EHD3 (Uncharacterized protein), Gallus gallus [F1NGM0]

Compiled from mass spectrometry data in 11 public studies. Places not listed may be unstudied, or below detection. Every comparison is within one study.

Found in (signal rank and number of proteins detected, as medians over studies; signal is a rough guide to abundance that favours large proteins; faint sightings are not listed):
  bursa of Fabricius (Gallus gallus with Reticuloendotheliosis virus); #300 of 5600 (1 study)
  brain; #480 of 6300 (1 study)
  DT40 cells; #480 of 5100 (2 studies, 480 to 490)
  midbrain; #530 of 5800 (1 study)
  breast muscle; #370 of 1300 (1 study)
  embryonic fibroblasts; #530 of 2300 (1 study)
  chondrogenic micromass culture; #960 of 5900 (1 study)
  liver; #730 of 3300 (2 studies, 610 to 850)
  skeletal muscle; #600 of 1000 (1 study)

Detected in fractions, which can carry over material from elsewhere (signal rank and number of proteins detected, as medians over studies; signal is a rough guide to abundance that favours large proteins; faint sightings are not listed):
  pectoralis major muscle, sarcoplasmic reticulum; #230 of 1700 (1 study)